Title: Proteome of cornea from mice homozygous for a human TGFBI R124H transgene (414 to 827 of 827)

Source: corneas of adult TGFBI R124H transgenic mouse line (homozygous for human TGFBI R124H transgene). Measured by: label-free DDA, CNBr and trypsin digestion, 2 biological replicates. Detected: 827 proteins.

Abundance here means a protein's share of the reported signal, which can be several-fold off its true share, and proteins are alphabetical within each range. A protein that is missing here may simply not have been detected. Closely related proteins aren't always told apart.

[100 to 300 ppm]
• Acadl – Long-chain specific acyl-CoA dehydrogenase, mitochondrial
• Ahsg – Alpha-2-HS-glycoprotein
• Anpep – Aminopeptidase N
• Anxa11 – Annexin A11
• Apoa2 – Apolipoprotein A-II
• Atp5po – ATP synthase peripheral stalk subunit OSCP, mitochondrial
• Canx – Calnexin
• Cct2 – T-complex protein 1 subunit beta
• Clec11a – C-type lectin domain family 11 member A
• Col8a2 – Collagen alpha-2(VIII) chain
• Cstb – Cystatin-B
• Cttn – Src substrate cortactin
• Cyb5r3 – NADH-cytochrome b5 reductase 3
• Dhx9 – ATP-dependent RNA helicase A
• Fam169a – Soluble lamin-associated protein of 75 kDa
• Itga6 – Integrin alpha-6
• Lgals7 – Galectin-7
• Mtco2 – Cytochrome c oxidase subunit 2
• Pcolce – Procollagen C-endopeptidase enhancer 1
• Pdia6 – Protein disulfide-isomerase A6
• Psma5 – Proteasome subunit alpha type-5
• Psma7/Psma8 – Proteasome subunit alpha type-7
• Rpl18a – Large ribosomal subunit protein eL20
• Rtn3 – Reticulon-3
• Sbspon – Somatomedin-B and thrombospondin type-1 domain-containing protein
• Sumo2/Sumo3 – Small ubiquitin-related modifier 2
• Vcl – Vinculin

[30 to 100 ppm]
• 2200002D01Rik – RIKEN cDNA 2200002D01 gene
• Abhd14b – Putative protein-lysine deacylase ABHD14B
• Acadm – Medium-chain specific acyl-CoA dehydrogenase, mitochondrial
• Acat1 – Acetyl-CoA acetyltransferase, mitochondrial
• Acsl1 – Long-chain-fatty-acid--CoA ligase 1
• Actr1a – Alpha-centractin
• Adh5 – Alcohol dehydrogenase class-3
• Adk – Adenosine kinase
• Adss2 – Adenylosuccinate synthetase isozyme 2
• Ahcy – Adenosylhomocysteinase
• Ak1 – Adenylate kinase isoenzyme 1
• Akr1a1 – Aldo-keto reductase family 1 member A1
• Alad – Delta-aminolevulinic acid dehydratase
• Alcam – CD166 antigen
• Aldh3b2/Aldh3b3/Aldh3b1 – Aldehyde dehydrogenase family 3 member B2
• Anxa4 – Annexin A4
• Ap1b1 – AP-1 complex subunit beta-1
• Ap1g1 – AP-1 complex subunit gamma-1
• Ap2m1 – AP-2 complex subunit mu
• Apoa4 – Apolipoprotein A-IV
• Arhgdia – Rho GDP-dissociation inhibitor 1
• Arl1 – ADP-ribosylation factor-like protein 1
• Arpc3 – Actin-related protein 2/3 complex subunit 3
• Atic – Bifunctional purine biosynthesis protein ATIC
• Atp1b3 – Sodium/potassium-transporting ATPase subunit beta-3
• Atp2a2 – Sarcoplasmic/endoplasmic reticulum calcium ATPase 2
• Atp5pd – ATP synthase peripheral stalk subunit d, mitochondrial
• Atp6v1a – V-type proton ATPase catalytic subunit A
• Banf1 – Barrier-to-autointegration factor
• Bcl2l13 – Bcl-2-like protein 13
• Bfsp1 – Filensin
• Bzw1 – eIF5-mimic protein 2
• Ca2 – Carbonic anhydrase 2
• Cab39 – Calcium-binding protein 39
• Calu – Calumenin
• Capza2/Capza1 – F-actin-capping protein subunit alpha-2
• Capzb – F-actin-capping protein subunit beta
• Cast – Calpastatin
• Cbr3 – Carbonyl reductase [NADPH] 3
• Cct5 – T-complex protein 1 subunit epsilon
• Cd44 – CD44 antigen
• Cdc42 – Cell division control protein 42 homolog
• Cdh1 – Cadherin-1
• Cfh – Complement factor H
• Cgnl1 – Cingulin-like protein 1
• Ckb – Creatine kinase B-type
• Ckm – Creatine kinase M-type
• Cndp2 – Cytosolic non-specific dipeptidase
• Col17a1 – Collagen alpha-1(XVII) chain
• Col2a1 – Collagen alpha-1(II) chain
• Col4a6 – Collagen, type IV, alpha 6
• Copa – Coatomer subunit alpha
• Copb2 – Coatomer subunit beta'
• Crot – Peroxisomal carnitine O-octanoyltransferase
• Csnk1a1 – Casein kinase I isoform alpha
• Ctnnb1 – Catenin beta-1
• Ctnnd1 – Catenin delta-1
• Cyfip1/Cyfip2 – Cytoplasmic FMR1-interacting protein 1
• Cyp2f2 – Cytochrome P450 2F2
• Ddb1 – DNA damage-binding protein 1
• Ddost – Dolichyl-diphosphooligosaccharide--protein glycosyltransferase 48 kDa subunit
• Ddt – D-dopachrome decarboxylase
• Ddx1 – ATP-dependent RNA helicase DDX1
• Ddx5 – Probable ATP-dependent RNA helicase DDX5
• Diaph1 – Protein diaphanous homolog 1
• Dnm2 – Dynamin-2
• Dnpep – Aspartyl aminopeptidase
• Dpep1 – Dipeptidase 1
• Dpysl2 – Dihydropyrimidinase-related protein 2
• Dsc2 – Desmocollin-2
• Dsg1a/Dsg1b – Desmoglein-1-alpha
• Dsg3 – Desmoglein-3
• Eef1d – Elongation factor 1-delta
• Efhd2 – EF-hand domain-containing protein D2
• Eif2s1 – Eukaryotic translation initiation factor 2 subunit 1
• Eif3a – Eukaryotic translation initiation factor 3 subunit A
• Eif3b – Eukaryotic translation initiation factor 3 subunit B
• Eif3c – Eukaryotic translation initiation factor 3 subunit C
• Eif3e – Eukaryotic translation initiation factor 3 subunit E
• Eif3f – Eukaryotic translation initiation factor 3 subunit F
• Eif3l – Eukaryotic translation initiation factor 3 subunit L
• Eif4b – Eukaryotic translation initiation factor 4B
• Eif4g1 – Eukaryotic translation initiation factor 4 gamma 1
• Eif4h – Eukaryotic translation initiation factor 4H
• Elavl1 – ELAV-like protein 1
• Eno3 – Beta-enolase
• Epb41l1 – Band 4.1-like protein 1
• Eps8l2 – Epidermal growth factor receptor kinase substrate 8-like protein 2
• Erp29 – Endoplasmic reticulum resident protein 29
• Etfb – Electron transfer flavoprotein subunit beta
• Fah – Fumarylacetoacetase
• Fam83h – Protein FAM83H
• Fgg – Fibrinogen gamma chain
• Fis1 – Mitochondrial fission 1 protein
• Fkbp2 – Peptidyl-prolyl cis-trans isomerase FKBP2
• Flnb – Filamin-B
• Fuom – Fucose mutarotase
• G3bp1 – Ras GTPase-activating protein-binding protein 1
• Gclc – Glutamate--cysteine ligase catalytic subunit
• Gda – Guanine deaminase
• Glod4 – Glyoxalase domain-containing protein 4
• Glud1 – Glutamate dehydrogenase 1, mitochondrial
• Gnai2/Gnai3/Gnao1/… – Guanine nucleotide-binding protein G(i) subunit alpha-2
• Gng12 – Guanine nucleotide-binding protein G(I)/G(S)/G(O) subunit gamma-12
• Grhpr – Glyoxylate reductase/hydroxypyruvate reductase
• Grifin – Grifin
• Gstm2 – Glutathione S-transferase Mu 2
• Gstp1/Gstp2 – Glutathione S-transferase P 1
• H1-1 – Histone H1.1
• Hadh – Hydroxyacyl-coenzyme A dehydrogenase, mitochondrial
• Hadha – Trifunctional enzyme subunit alpha, mitochondrial
• Hadhb – Trifunctional enzyme subunit beta, mitochondrial
• Hdgf – Hepatoma-derived growth factor
• Hnrnpa0 – Heterogeneous nuclear ribonucleoprotein A0
• Hnrnpc – Heterogeneous nuclear ribonucleoproteins C1/C2
• Hnrnpm – Heterogeneous nuclear ribonucleoprotein M
• Hp1bp3 – Heterochromatin protein 1-binding protein 3
• Hsd17b10 – 3-hydroxyacyl-CoA dehydrogenase type-2
• Hsd17b12 – Very-long-chain 3-oxoacyl-CoA reductase
• Hsd17b2 – Estradiol 17-beta-dehydrogenase 2
• Hspa4 – Heat shock 70 kDa protein 4
• Hspa9 – Stress-70 protein, mitochondrial
• Hspd1 – 60 kDa heat shock protein, mitochondrial
• Htra1 – Serine protease HTRA1
• Idh2 – Isocitrate dehydrogenase [NADP], mitochondrial
• Ifi202 – Interferon-activable protein 202
• Ighg2c – Immunoglobulin heavy constant gamma 2C
• Ighg3 – Ig gamma-3 chain C region
• Ighm – Immunoglobulin heavy constant mu
• Igkv5-39 – Immunoglobulin kappa variable 5-39
• Ilf2 – Interleukin enhancer-binding factor 2
• Ipo5 – Importin-5
• Itih1 – Inter-alpha-trypsin inhibitor heavy chain H1
• Itih3 – Inter-alpha-trypsin inhibitor heavy chain H3
• Kctd12 – BTB/POZ domain-containing protein KCTD12
• Kif5b – Kinesin-1 heavy chain
• KRT1 – Keratin, type II cytoskeletal 1 from Homo sapiens
• Krt8 – Keratin, type II cytoskeletal 8
• Lamc2 – Laminin subunit gamma-2
• Lancl1 – Glutathione S-transferase LANCL1
• Lasp1 – LIM and SH3 domain protein 1
• Ldhb – L-lactate dehydrogenase B chain
• Lta4h – Leukotriene A-4 hydrolase
• Ltbp1 – Latent-transforming growth factor beta-binding protein 1
• Lxn – Latexin
• Lypd3 – Ly6/PLAUR domain-containing protein 3
• Lypla1 – Acyl-protein thioesterase 1
• Map2k2/Map2k1 – Dual specificity mitogen-activated protein kinase kinase 2
• Mapk3 – Mitogen-activated protein kinase 3
• Mapre1 – Microtubule-associated protein RP/EB family member 1
• Matn4 – Matrilin-4
• Matr3 – Matrin-3
• Mb – Myoglobin
• Mgll – Monoglyceride lipase
• Mgst3 – Glutathione S-transferase 3, mitochondrial
• Msn – Moesin
• Mtatp6 – ATP synthase F(0) complex subunit a
• Mtco1 – Cytochrome c oxidase subunit 1
• Mvp – Major vault protein
• Mxra7 – Matrix-remodeling-associated protein 7
• Myo1c – Unconventional myosin-Ic
• Myo6 – Unconventional myosin-VI
• Myoc – Myocilin
• Nap1l1 – Nucleosome assembly protein 1-like 1
• Nap1l4 – Nucleosome assembly protein 1-like 4
• Naxe – NAD(P)H-hydrate epimerase
• Nedd8 – Ubiquitin-like protein NEDD8
• Npnt – Nephronectin
• Nqo1 – NAD(P)H dehydrogenase [quinone] 1
• Nucb1 – Nucleobindin-1
• Nudt21 – Cleavage and polyadenylation specificity factor subunit 5
• Oasl2 – 2'-5'-oligoadenylate synthase-like protein 2
• Ogdh – 2-oxoglutarate dehydrogenase complex component E1
• Ola1 – Obg-like ATPase 1
• Ostf1 – Osteoclast-stimulating factor 1
• Otub1 – Ubiquitin thioesterase OTUB1
• Padi4/Padi3 – Protein-arginine deiminase type-4
• Pafah1b2 – Platelet-activating factor acetylhydrolase IB subunit alpha2
• Pafah1b3 – Platelet-activating factor acetylhydrolase IB subunit alpha1
• Pcbp2 – Poly(rC)-binding protein 2
• Pdcd4 – Programmed cell death protein 4
• Pdhb – Pyruvate dehydrogenase E1 component subunit beta, mitochondrial
• Pdia4 – Protein disulfide-isomerase A4
• Pdik1l – Serine/threonine-protein kinase PDIK1L
• Pdxk – Pyridoxal kinase
• Pgm1 – Phosphoglucomutase-1
• Pgrmc1 – Membrane-associated progesterone receptor component 1
• Phb1 – Prohibitin 1
• Phb2 – Prohibitin-2
• Pip – Prolactin-inducible protein homolog
• Pnp – Purine nucleoside phosphorylase
• Por – NADPH--cytochrome P450 reductase
• Ppp1cc/Ppp1cb – Serine/threonine-protein phosphatase PP1-gamma catalytic subunit
• Ppp3ca/Ppp3cc/Ppp3cb – Protein phosphatase 3 catalytic subunit alpha
• Prep – Prolyl endopeptidase
• Prkacb – cAMP-dependent protein kinase catalytic subunit beta
• Prpf8 – Pre-mRNA-processing-splicing factor 8
• Psap – Prosaposin
• Psma2 – Proteasome subunit alpha type-2
• Psma3 – Proteasome subunit alpha type-3
• Psma4 – Proteasome subunit alpha type-4
• Psmb2 – Proteasome subunit beta type-2
• Psmb3 – Proteasome subunit beta type-3
• Psmb4 – Proteasome subunit beta type-4
• Psmb5 – Proteasome subunit beta type-5
• Psmb6 – Proteasome subunit beta type-6
• Psmc3 – 26S proteasome regulatory subunit 6A
• Psmc5 – 26S proteasome regulatory subunit 8
• Psmd1 – 26S proteasome non-ATPase regulatory subunit 1
• Psmd11 – 26S proteasome non-ATPase regulatory subunit 11
• Psmd2 – 26S proteasome non-ATPase regulatory subunit 2
• Psmd3 – 26S proteasome non-ATPase regulatory subunit 3
• Psmd7 – 26S proteasome non-ATPase regulatory subunit 7
• Psmd8 – 26S proteasome non-ATPase regulatory subunit 8
• Ptma – Prothymosin alpha
• Ptpa – Serine/threonine-protein phosphatase 2A activator
• Pura – Transcriptional activator protein Pur-alpha
• Pvalb – Parvalbumin alpha
• Pygb – Glycogen phosphorylase, brain form
• Rab14 – Ras-related protein Rab-14
• Rab5c – Ras-related protein Rab-5C
• Rack1 – Small ribosomal subunit protein RACK1
• Ranbp1 – Ran-specific GTPase-activating protein
• Rap1b/Rap1a – Ras-related protein Rap-1b
• Rbp3 – Retinol-binding protein 3
• Rho – Rhodopsin
• Rhoa/Rhoc – Transforming protein RhoA
• Rpl23 – Large ribosomal subunit protein uL14
• Rpl28 – Large ribosomal subunit protein eL28
• Rpl35 – Large ribosomal subunit protein uL29
• Rpl36a – Large ribosomal subunit protein eL42
• Rpn1 – Dolichyl-diphosphooligosaccharide--protein glycosyltransferase subunit 1
• Rpn2 – Dolichyl-diphosphooligosaccharide--protein glycosyltransferase subunit 2
• Rps21 – Small ribosomal subunit protein eS21
• Rps27/Rps27l – Small ribosomal subunit protein eS27
• Rtn4 – Reticulon-4
• Sag – S-arrestin
• Sar1b/Sar1a – Small COPII coat GTPase SAR1B
• Sars1 – Serine--tRNA ligase, cytoplasmic
• Scel – Sciellin
• Sec31a – Protein transport protein Sec31A
• Sec61g – Protein transport protein Sec61 subunit gamma
• Selenbp1/Selenbp2 – Methanethiol oxidase
• Septin2 – Septin-2
• Septin7 – Septin-7
• Septin8 – Septin-8
• Serpinb6 – Serpin B6
• Serpinc1 – Antithrombin-III
• Set – Protein SET
• Sh3bgrl3 – SH3 domain-binding glutamic acid-rich-like protein 3
• Slc25a1 – Tricarboxylate transport protein, mitochondrial
• Slc25a11 – Mitochondrial 2-oxoglutarate/malate carrier protein
• Slc25a12/Slc25a13 – Electrogenic aspartate/glutamate antiporter SLC25A12, mitochondrial
• Slc2a1 – Solute carrier family 2, facilitated glucose transporter member 1
• Slc3a2 – Amino acid transporter heavy chain SLC3A2
• Snrpb2/Snrpa – U2 small nuclear ribonucleoprotein B''
• Snrpd1 – Small nuclear ribonucleoprotein Sm D1
• Snrpe – Small nuclear ribonucleoprotein E
• Snx12 – Sorting nexin-12
• Sord – Sorbitol dehydrogenase
• Srpx2 – Sushi repeat-containing protein SRPX2
• Srsf1 – Serine/arginine-rich splicing factor 1
• Stip1 – Stress-induced-phosphoprotein 1
• Tagln2 – Transgelin-2
• Tecr – Very-long-chain enoyl-CoA reductase
• Thbs1 – Thrombospondin-1
• Tjp2 – Tight junction protein 2
• Tln1 – Talin-1
• Tmed10 – Transmembrane emp24 domain-containing protein 10
• Tmem43 – Transmembrane protein 43
• Tmod3 – Tropomodulin-3
• Tmpo – Lamina-associated polypeptide 2, isoforms beta/delta/epsilon/gamma
• Trim28 – Transcription intermediary factor 1-beta
• Ttn – Titin
• U2af2 – Splicing factor U2AF 65 kDa subunit
• Uba2 – SUMO-activating enzyme subunit 2
• Ube2l3 – Ubiquitin-conjugating enzyme E2 L3
• Uggt1 – UDP-glucose:glycoprotein glucosyltransferase 1
• Ugt1a6 – UDP-glucuronosyltransferase 1A6
• Usp5 – Ubiquitin carboxyl-terminal hydrolase 5
• Vapa/Vapb – Vesicle-associated membrane protein-associated protein A
• Xpo1 – Exportin-1
• Znf185 – Zinc finger protein 185

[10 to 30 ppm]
• Acadvl – Very long-chain specific acyl-CoA dehydrogenase, mitochondrial
• Aco1 – Cytoplasmic aconitate hydratase
• Agrn – Agrin
• Ak3 – GTP:AMP phosphotransferase AK3, mitochondrial
• Alyref/Alyref2 – THO complex subunit 4
• Api5 – Apoptosis inhibitor 5
• Apoh – Beta-2-glycoprotein 1
• Arvcf – Splicing regulator ARVCF
• Atp5mf – ATP synthase F(0) complex subunit f, mitochondrial
• Atp6v1h – V-type proton ATPase subunit H
• Blvrb – Flavin reductase (NADPH)
• Caprin1 – Caprin-1
• Cfb – Complement factor B
• Chst5 – Carbohydrate sulfotransferase 5
• Cirbp – Cold-inducible RNA-binding protein
• Copg2 – Coatomer subunit gamma-2
• Cox6c – Cytochrome c oxidase subunit 6C
• Cp – Ceruloplasmin
• Cpne1 – Copine-1
• Csad – Cysteine sulfinic acid decarboxylase
• Dbi – Acyl-CoA-binding protein
• Dctn1 – Dynactin subunit 1
• Eci1 – Enoyl-CoA delta isomerase 1, mitochondrial
• Egfr – Epidermal growth factor receptor
• Eif2s3y/Eif2s3x – Eukaryotic translation initiation factor 2 subunit 3, Y-linked
• Eif3g – Eukaryotic translation initiation factor 3 subunit G
• Eprs1 – Bifunctional glutamate/proline--tRNA ligase
• Farsb – Phenylalanine--tRNA ligase beta subunit
• Fbl/Fbll1 – rRNA 2'-O-methyltransferase fibrillarin
• Gart – Trifunctional purine biosynthetic protein adenosine-3
• Gmpr/Gmpr2 – GMP reductase 1
• Got1 – Aspartate aminotransferase, cytoplasmic
• Gps1 – COP9 signalosome complex subunit 1
• Gpt – Alanine aminotransferase 1
• Gstm5 – Glutathione S-transferase Mu 5
• Gstt1 – Glutathione S-transferase theta-1
• Hdlbp – Vigilin
• Hk1 – Hexokinase-1
• Hras/Nras – GTPase HRas
• Iars2 – Isoleucine--tRNA ligase, mitochondrial
• Ifi35 – Interferon-induced 35 kDa protein homolog
• Igfbp7 – Insulin-like growth factor-binding protein 7
• Impa1 – Inositol monophosphatase 1
• Impdh2 – Inosine-5'-monophosphate dehydrogenase 2
• Itpr3 – Inositol 1,4,5-trisphosphate-gated calcium channel ITPR3
• Kng1 – Kininogen-1
• Krt17 – Keratin, type I cytoskeletal 17
• Krt80 – Keratin, type II cytoskeletal 80
• Lamp1 – Lysosome-associated membrane glycoprotein 1
• Lima1 – LIM domain and actin-binding protein 1
• Loxl1 – Lysyl oxidase homolog 1
• Mat2a – S-adenosylmethionine synthase isoform type-2
• Mboat7 – Membrane-bound acylglycerophosphatidylinositol O-acyltransferase MBOAT7
• Mtap – S-methyl-5'-thioadenosine phosphorylase
• Mtnd4 – NADH-ubiquinone oxidoreductase chain 4
• Nans – N-acetylneuraminate-9-phosphate synthase
• Nbeal2 – Neurobeachin-like protein 2
• Nckap1 – Nck-associated protein 1
• Npl – N-acetylneuraminate lyase
• Nsfl1c – NSFL1 cofactor p47
• Nt5c – 5'(3')-deoxyribonucleotidase, cytosolic type
• Ntn4 – Netrin-4
• Oxct1 – Succinyl-CoA:3-ketoacid coenzyme A transferase 1, mitochondrial
• Oxr1 – Oxidation resistance protein 1
• P01647 – Ig kappa chain V-V region HP 124E1
• Pak2/Pak3 – Serine/threonine-protein kinase PAK 2
• Ppp1r7 – Protein phosphatase 1 regulatory subunit 7
• Prdx3 – Thioredoxin-dependent peroxide reductase, mitochondrial
• Prkag1/Prkag2 – 5'-AMP-activated protein kinase subunit gamma-1
• Prss23 – Serine protease 23
• Psmd14 – 26S proteasome non-ATPase regulatory subunit 14
• Ptms – Parathymosin
• Pzp – Pregnancy zone protein
• Rad23a/Rad23b – UV excision repair protein RAD23 homolog A
• Rars1 – Arginine--tRNA ligase, cytoplasmic
• Rlbp1 – Retinaldehyde-binding protein 1
• Rnpep – Aminopeptidase B
• Rrbp1 – Ribosome-binding protein 1
• Ruvbl1 – RuvB-like 1
• Sacm1l – Phosphatidylinositol-3-phosphatase SAC1
• Samhd1 – Deoxynucleoside triphosphate triphosphohydrolase SAMHD1
• Scd2/Scd4/Scd3/… – Stearoyl-CoA desaturase 2
• Sec11a – Signal peptidase complex catalytic subunit SEC11A
• Sec24b – SEC24 homolog B, COPII coat complex component
• Serpina1e – Alpha-1-antitrypsin 1-5
• Serpinb1a – Leukocyte elastase inhibitor A
• Sf3b1 – Splicing factor 3B subunit 1
• Snrnp200 – U5 small nuclear ribonucleoprotein 200 kDa helicase
• Spr – Sepiapterin reductase
• Srm – Spermidine synthase
• Srsf10 – Serine/arginine-rich splicing factor 10
• Stt3a – Dolichyl-diphosphooligosaccharide--protein glycosyltransferase subunit STT3A
• Syncrip – Heterogeneous nuclear ribonucleoprotein Q
• Txndc5 – Thioredoxin domain-containing protein 5
• Uap1l1 – UDP-N-acetylhexosamine pyrophosphorylase-like protein 1
• Ugdh – UDP-glucose 6-dehydrogenase
• Vars1 – Valine--tRNA ligase
• Vps4b – Vacuolar protein sorting-associated protein 4B

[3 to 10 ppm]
• Acot9/Acot10 – Acyl-coenzyme A thioesterase 9, mitochondrial
• Eftud2 – 116 kDa U5 small nuclear ribonucleoprotein component
• Eif2s2 – Eukaryotic translation initiation factor 2 subunit 2
• Pdcd10 – Programmed cell death protein 10
• Tjp1 – Tight junction protein 1
• Tufm – Elongation factor Tu, mitochondrial